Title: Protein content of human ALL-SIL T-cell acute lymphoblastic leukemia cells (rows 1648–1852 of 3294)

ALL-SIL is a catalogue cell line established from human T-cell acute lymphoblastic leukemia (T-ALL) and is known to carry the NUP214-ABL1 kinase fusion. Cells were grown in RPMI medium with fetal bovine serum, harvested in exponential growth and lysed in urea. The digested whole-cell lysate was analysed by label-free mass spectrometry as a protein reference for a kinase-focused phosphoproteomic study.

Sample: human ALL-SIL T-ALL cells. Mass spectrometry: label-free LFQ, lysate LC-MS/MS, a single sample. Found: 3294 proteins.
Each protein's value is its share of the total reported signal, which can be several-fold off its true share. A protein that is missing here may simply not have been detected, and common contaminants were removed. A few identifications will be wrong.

  DDAH2 Putative hydrolase DDAH2 [O95865] [44 ppm]
  SLTM SAFB-like transcription modulator [Q9NWH9] [44 ppm]
  RFTN1 Raftlin [Q14699] [44 ppm]
  PSMF1 Proteasome inhibitor PI31 subunit [Q92530] [43 ppm]
  PRPSAP1 Phosphoribosyl pyrophosphate synthase-associated protein 1 [Q14558] [43 ppm]
  SNAP23 Synaptosomal-associated protein 23 [O00161] [43 ppm]
  ITPR2 Inositol 1,4,5-trisphosphate-gated calcium channel ITPR2 [Q14571] [43 ppm]
  VPS26B Vacuolar protein sorting-associated protein 26B [Q4G0F5] [43 ppm]
  PSMG2 Proteasome assembly chaperone 2 [Q969U7] [43 ppm]
  PNPT1 Polyribonucleotide nucleotidyltransferase 1, mitochondrial [Q8TCS8] [43 ppm]
  ATP6V1G1 V-type proton ATPase subunit G 1 [O75348] [43 ppm]
  ALAD Delta-aminolevulinic acid dehydratase [P13716] [43 ppm]
  NCLN BOS complex subunit NCLN [Q969V3] [43 ppm]
  C11orf54 Ester hydrolase C11orf54 [Q9H0W9] [43 ppm]
  AAGAB Alpha- and gamma-adaptin-binding protein p34 [Q6PD74] [43 ppm]
  SMARCAD1 SWI/SNF-related matrix-associated actin-dependent regulator of chromatin subfamily A containing DEAD/H box 1 [Q9H4L7] [43 ppm]
  LAMTOR3 Ragulator complex protein LAMTOR3 [Q9UHA4] [43 ppm]
  BCL7A/BCL7B B-cell CLL/lymphoma 7 protein family member A [Q4VC05] [43 ppm]
  ACOX1 Peroxisomal acyl-coenzyme A oxidase 1 [Q15067] [43 ppm]
  RSL1D1 Ribosomal L1 domain-containing protein 1 [O76021] [43 ppm]
  RAB18 Ras-related protein Rab-18 [Q9NP72] [43 ppm]
  TRIR Telomerase RNA component interacting RNase [Q9BQ61] [43 ppm]
  WDR36 WD repeat-containing protein 36 [Q8NI36] [43 ppm]
  STAU1 Double-stranded RNA-binding protein Staufen homolog 1 [O95793] [42 ppm]
  GSK3B Glycogen synthase kinase-3 beta [P49841] [42 ppm]
  SH3GLB2 Endophilin-B2 [Q9NR46] [42 ppm]
  SLC2A1 Solute carrier family 2, facilitated glucose transporter member 1 [P11166] [42 ppm]
  TBC1D5 TBC1 domain family member 5 [Q92609] [42 ppm]
  CGGBP1 CGG triplet repeat-binding protein 1 [Q9UFW8] [42 ppm]
  MMS19 MMS19 nucleotide excision repair protein homolog [Q96T76] [42 ppm]
  DDX50 ATP-dependent RNA helicase DDX50 [Q9BQ39] [42 ppm]
  PLIN3 Perilipin-3 [O60664] [42 ppm]
  RTF2 Replication termination factor 2 [Q9BY42] [42 ppm]
  ZC3H18 Zinc finger CCCH domain-containing protein 18 [Q86VM9] [42 ppm]
  HSPA14 Heat shock 70 kDa protein 14 [Q0VDF9] [42 ppm]
  PELP1 Proline-, glutamic acid- and leucine-rich protein 1 [Q8IZL8] [42 ppm]
  PPME1 Protein phosphatase methylesterase 1 [Q9Y570] [42 ppm]
  ARL3 ADP-ribosylation factor-like protein 3 [P36405] [42 ppm]
  PPM1B Protein phosphatase 1B [O75688] [42 ppm]
  KRI1 Protein KRI1 homolog [Q8N9T8] [42 ppm]
  PWP2 Periodic tryptophan protein 2 homolog [Q15269] [42 ppm]
  QKI KH domain-containing RNA-binding protein QKI [Q96PU8] [42 ppm]
  CD2BP2 CD2 antigen cytoplasmic tail-binding protein 2 [O95400] [42 ppm]
  ZC3H14 Zinc finger CCCH domain-containing protein 14 [Q6PJT7] [42 ppm]
  CWF19L1 CWF19-like protein 1 [Q69YN2] [42 ppm]
  COPS8 COP9 signalosome complex subunit 8 [Q99627] [41 ppm]
  ARL6IP4 ADP-ribosylation factor-like protein 6-interacting protein 4 [Q66PJ3] [41 ppm]
  DECR1 2,4-dienoyl-CoA reductase [(3E)-enoyl-CoA-producing], mitochondrial [Q16698] [41 ppm]
  UBQLN2 Ubiquilin-2 [Q9UHD9] [41 ppm]
  ARID3B AT-rich interactive domain-containing protein 3B [Q8IVW6] [41 ppm]
  TRA2A Transformer-2 protein homolog alpha [Q13595] [41 ppm]
  UBE3A Ubiquitin-protein ligase E3A [Q05086] [41 ppm]
  KCNAB2/KCNAB1 Voltage-gated potassium channel subunit beta-2 [Q13303] [41 ppm]
  GLRX5 Glutaredoxin-related protein 5, mitochondrial [Q86SX6] [41 ppm]
  GUK1 Guanylate kinase [Q16774] [41 ppm]
  EXOSC5 Exosome complex component RRP46 [Q9NQT4] [41 ppm]
  THUMPD1 THUMP domain-containing protein 1 [Q9NXG2] [41 ppm]
  YY1/ZFP42 Transcriptional repressor protein YY1 [P25490] [41 ppm]
  AP1G1 AP-1 complex subunit gamma-1 [O43747] [41 ppm]
  PUM1 Pumilio homolog 1 [Q14671] [41 ppm]
  GTSF1 Gametocyte-specific factor 1 [Q8WW33] [41 ppm]
  LCP2 Lymphocyte cytosolic protein 2 [Q13094] [41 ppm]
  NOP10 H/ACA ribonucleoprotein complex subunit 3 [Q9NPE3] [41 ppm]
  CNP 2',3'-cyclic-nucleotide 3'-phosphodiesterase [P09543] [41 ppm]
  UCK2 Uridine-cytidine kinase 2 [Q9BZX2] [41 ppm]
  M6PR Cation-dependent mannose-6-phosphate receptor [P20645] [41 ppm]
  UBXN1 UBX domain-containing protein 1 [Q04323] [41 ppm]
  CPOX Oxygen-dependent coproporphyrinogen-III oxidase, mitochondrial [P36551] [41 ppm]
  CHTOP Chromatin target of PRMT1 protein [Q9Y3Y2] [40 ppm]
  ENOPH1 Enolase-phosphatase E1 [Q9UHY7] [40 ppm]
  CUL4A Cullin-4A [Q13619] [40 ppm]
  COPG2/PIGB Coatomer subunit gamma-2 [Q9UBF2] [40 ppm]
  RBX1 E3 ubiquitin-protein ligase RBX1 [P62877] [40 ppm]
  NUP37 Nucleoporin Nup37 [Q8NFH4] [40 ppm]
  ARPC5L Actin-related protein 2/3 complex subunit 5-like protein [Q9BPX5] [40 ppm]
  CSTF3 Cleavage stimulation factor subunit 3 [Q12996] [40 ppm]
  ABCF2 ATP-binding cassette sub-family F member 2 [Q9UG63] [40 ppm]
  CDK11A/CDK11B Cyclin-dependent kinase 11A [Q9UQ88] [40 ppm]
  SSNA1 Microtubule nucleation factor SSNA1 [O43805] [40 ppm]
  CHMP4A Charged multivesicular body protein 4a [Q9BY43] [40 ppm]
  STK4 Serine/threonine-protein kinase 4 [Q13043] [40 ppm]
  EXOSC6 Exosome complex component MTR3 [Q5RKV6] [40 ppm]
  ATP5ME ATP synthase F(0) complex subunit e, mitochondrial [P56385] [40 ppm]
  SPCS2 Signal peptidase complex subunit 2 [Q15005] [40 ppm]
  USP47 Ubiquitin carboxyl-terminal hydrolase 47 [Q96K76] [40 ppm]
  RAB8A Ras-related protein Rab-8A [P61006] [40 ppm]
  NCK1 SH2/SH3 adapter protein NCK1 [P16333] [40 ppm]
  BYSL Bystin [Q13895] [40 ppm]
  GOLGA3 Golgin subfamily A member 3 [Q08378] [40 ppm]
  EBNA1BP2 Probable rRNA-processing protein EBP2 [Q99848] [40 ppm]
  CUL5 Cullin-5 [Q93034] [40 ppm]
  DRAP1 Dr1-associated corepressor [Q14919] [39 ppm]
  BRIX1 Ribosome biogenesis protein BRX1 homolog [Q8TDN6] [39 ppm]
  NUDT3 Diphosphoinositol polyphosphate phosphohydrolase 1 [O95989] [39 ppm]
  PBDC1 Protein PBDC1 [Q9BVG4] [39 ppm]
  CD38 ADP-ribosyl cyclase/cyclic ADP-ribose hydrolase 1 [P28907] [39 ppm]
  PGRMC2 Membrane-associated progesterone receptor component 2 [O15173] [39 ppm]
  NTPCR Cancer-related nucleoside-triphosphatase [Q9BSD7] [39 ppm]
  BUD31 Protein BUD31 homolog [P41223] [39 ppm]
  LZIC Protein LZIC [Q8WZA0] [39 ppm]
  EPS15L1 Epidermal growth factor receptor substrate 15-like 1 [Q9UBC2] [39 ppm]
  SAP18 Histone deacetylase complex subunit SAP18 [O00422] [39 ppm]
  USP15 Ubiquitin carboxyl-terminal hydrolase 15 [Q9Y4E8] [39 ppm]
  EHMT1 Histone-lysine N-methyltransferase EHMT1 [Q9H9B1] [39 ppm]
  SIT1 Signaling threshold-regulating transmembrane adapter 1 [Q9Y3P8] [39 ppm]
  BLM RecQ-like DNA helicase BLM [P54132] [39 ppm]
  CTCF/CTCFL Transcriptional repressor CTCF [P49711] [39 ppm]
  ARID2 AT-rich interactive domain-containing protein 2 [Q68CP9] [39 ppm]
  ARHGEF7 Rho guanine nucleotide exchange factor 7 [Q14155] [38 ppm]
  PSME3IP1 PSME3-interacting protein [Q9GZU8] [38 ppm]
  LYPLA2 Acyl-protein thioesterase 2 [O95372] [38 ppm]
  TAOK3 Serine/threonine-protein kinase TAO3 [Q9H2K8] [38 ppm]
  ELP1 Elongator complex protein 1 [O95163] [38 ppm]
  MAP4K4 Mitogen-activated protein kinase kinase kinase kinase 4 [O95819] [38 ppm]
  POLR2C DNA-directed RNA polymerase II subunit RPB3 [P19387] [38 ppm]
  IMPA1 Inositol monophosphatase 1 [P29218] [38 ppm]
  TICAM2/TMED7 TIR domain-containing adapter molecule 2 [Q86XR7] [38 ppm]
  ALDH16A1 Aldehyde dehydrogenase family 16 member A1 [Q8IZ83] [38 ppm]
  TRIP13 Pachytene checkpoint protein 2 homolog [Q15645] [38 ppm]
  SIN3A Paired amphipathic helix protein Sin3a [Q96ST3] [38 ppm]
  TMED4 Transmembrane emp24 domain-containing protein 4 [Q7Z7H5] [38 ppm]
  MEMO1 Protein MEMO1 [Q9Y316] [38 ppm]
  IKZF1 DNA-binding protein Ikaros [Q13422] [38 ppm]
  AP3M1/AP3M2 AP-3 complex subunit mu-1 [Q9Y2T2] [38 ppm]
  MCCC2 Methylcrotonoyl-CoA carboxylase beta chain, mitochondrial [Q9HCC0] [38 ppm]
  NTMT1 N-terminal Xaa-Pro-Lys N-methyltransferase 1 [Q9BV86] [38 ppm]
  ECHDC1 Ethylmalonyl-CoA decarboxylase [Q9NTX5] [38 ppm]
  RBM15 RNA-binding protein 15 [Q96T37] [38 ppm]
  RNF114 E3 ubiquitin-protein ligase RNF114 [Q9Y508] [38 ppm]
  FAM136A Protein FAM136A [Q96C01] [38 ppm]
  RELA Transcription factor p65 [Q04206] [38 ppm]
  GAPVD1 GTPase-activating protein and VPS9 domain-containing protein 1 [Q14C86] [38 ppm]
  NAXE NAD(P)H-hydrate epimerase [Q8NCW5] [38 ppm]
  ZC3H11A Zinc finger CCCH domain-containing protein 11A [O75152] [38 ppm]
  DHPS Deoxyhypusine synthase [P49366] [37 ppm]
  ADISSP Adipose-secreted signaling protein [Q9GZN8] [37 ppm]
  CMPK2 UMP-CMP kinase 2, mitochondrial [Q5EBM0] [37 ppm]
  TCF7 Transcription factor 7 [P36402] [37 ppm]
  POLDIP2 Polymerase delta-interacting protein 2 [Q9Y2S7] [37 ppm]
  CYCS Cytochrome c [P99999] [37 ppm]
  GNPNAT1 Glucosamine 6-phosphate N-acetyltransferase [Q96EK6] [37 ppm]
  MRI1 Methylthioribose-1-phosphate isomerase [Q9BV20] [37 ppm]
  ACOT13 Acyl-coenzyme A thioesterase 13 [Q9NPJ3] [37 ppm]
  UBXN7 UBX domain-containing protein 7 [O94888] [37 ppm]
  EDC3 Enhancer of mRNA-decapping protein 3 [Q96F86] [37 ppm]
  SCRIB Protein scribble homolog [Q14160] [37 ppm]
  ARPP19 cAMP-regulated phosphoprotein 19 [P56211] [37 ppm]
  CD3G T-cell surface glycoprotein CD3 gamma chain [P09693] [37 ppm]
  NECAP2 Adaptin ear-binding coat-associated protein 2 [Q9NVZ3] [37 ppm]
  STAU2 Double-stranded RNA-binding protein Staufen homolog 2 [Q9NUL3] [37 ppm]
  FKBP15 FK506-binding protein 15 [Q5T1M5] [37 ppm]
  TAPBP Tapasin [O15533] [37 ppm]
  PPIL4 Peptidyl-prolyl cis-trans isomerase-like 4 [Q8WUA2] [37 ppm]
  FLYWCH2/FLYWCH1 FLYWCH family member 2 [Q96CP2] [37 ppm]
  LEO1 RNA polymerase-associated protein LEO1 [Q8WVC0] [37 ppm]
  SUZ12 Polycomb protein SUZ12 [Q15022] [37 ppm]
  EXOSC2 Exosome complex component RRP4 [Q13868] [36 ppm]
  HACD3 Very-long-chain (3R)-3-hydroxyacyl-CoA dehydratase 3 [Q9P035] [36 ppm]
  NIPSNAP2 Protein NipSnap homolog 2 [O75323] [36 ppm]
  CNOT9 CCR4-NOT transcription complex subunit 9 [Q92600] [36 ppm]
  CHD3 Chromodomain-helicase-DNA-binding protein 3 [Q12873] [36 ppm]
  SCAF8 SR-related and CTD-associated factor 8 [Q9UPN6] [36 ppm]
  HLA-C HLA class I histocompatibility antigen, C alpha chain [P10321] [36 ppm]
  NUP188 Nucleoporin NUP188 [Q5SRE5] [36 ppm]
  ADI1 Acireductone dioxygenase [Q9BV57] [36 ppm]
  NDUFS2 NADH dehydrogenase [ubiquinone] iron-sulfur protein 2, mitochondrial [O75306] [36 ppm]
  SYPL1 Synaptophysin-like protein 1 [Q16563] [36 ppm]
  ALDOC Fructose-bisphosphate aldolase C [P09972] [36 ppm]
  TIMM8B Mitochondrial import inner membrane translocase subunit Tim8 B [Q9Y5J9] [36 ppm]
  EED Polycomb protein EED [O75530] [36 ppm]
  GTF3C4 General transcription factor 3C polypeptide 4 [Q9UKN8] [36 ppm]
  FNTA Protein farnesyltransferase/geranylgeranyltransferase type-1 subunit alpha [P49354] [36 ppm]
  PTPRCAP Protein tyrosine phosphatase receptor type C-associated protein [Q14761] [36 ppm]
  NPC2 NPC intracellular cholesterol transporter 2 [P61916] [36 ppm]
  TM9SF4 Transmembrane 9 superfamily member 4 [Q92544] [36 ppm]
  TMEM33 Transmembrane protein 33 [P57088] [35 ppm]
  QRICH1 Transcriptional regulator QRICH1 [Q2TAL8] [35 ppm]
  PPT1 Palmitoyl-protein thioesterase 1 [P50897] [35 ppm]
  PRPF38B Pre-mRNA-splicing factor 38B [Q5VTL8] [35 ppm]
  LIG3 DNA ligase 3 [P49916] [35 ppm]
  ZC3H15 Zinc finger CCCH domain-containing protein 15 [Q8WU90] [35 ppm]
  IDH3G Isocitrate dehydrogenase [NAD] subunit gamma, mitochondrial [P51553] [35 ppm]
  ALDH6A1 Methylmalonate-semialdehyde/malonate-semialdehyde dehydrogenase [acylating], mitochondrial [Q02252] [35 ppm]
  SEMA4D Semaphorin-4D [Q92854] [35 ppm]
  PYM1 Partner of Y14 and mago [Q9BRP8] [35 ppm]
  CCDC124 Coiled-coil domain-containing protein 124 [Q96CT7] [35 ppm]
  BMI1/PCGF2 Polycomb complex protein BMI-1 [P35226] [35 ppm]
  CNPY3 Protein canopy homolog 3 [Q9BT09] [35 ppm]
  LAMTOR5 Ragulator complex protein LAMTOR5 [O43504] [35 ppm]
  ARFGAP3 ADP-ribosylation factor GTPase-activating protein 3 [Q9NP61] [35 ppm]
  CSTF2 Cleavage stimulation factor subunit 2 [P33240] [35 ppm]
  HYPK Huntingtin-interacting protein K [Q9NX55] [35 ppm]
  CPPED1 Serine/threonine-protein phosphatase CPPED1 [Q9BRF8] [35 ppm]
  TM9SF3 Transmembrane 9 superfamily member 3 [Q9HD45] [35 ppm]
  TRNT1 CCA tRNA nucleotidyltransferase 1, mitochondrial [Q96Q11] [35 ppm]
  TRAPPC3 Trafficking protein particle complex subunit 3 [O43617] [35 ppm]
  STRBP Spermatid perinuclear RNA-binding protein [Q96SI9] [35 ppm]
  IVD Isovaleryl-CoA dehydrogenase, mitochondrial [P26440] [34 ppm]
  TMSB15B/TMSB15A Thymosin beta-15B [P0CG35] [34 ppm]
  DNAJA3 DnaJ homolog subfamily A member 3, mitochondrial [Q96EY1] [34 ppm]
  THOC6 THO complex subunit 6 [Q86W42] [34 ppm]
  BAX Apoptosis regulator BAX [Q07812] [34 ppm]
  AGK Acylglycerol kinase, mitochondrial [Q53H12] [34 ppm]
  STK38 Serine/threonine-protein kinase 38 [Q15208] [34 ppm]
  NELFB Negative elongation factor B [Q8WX92] [34 ppm]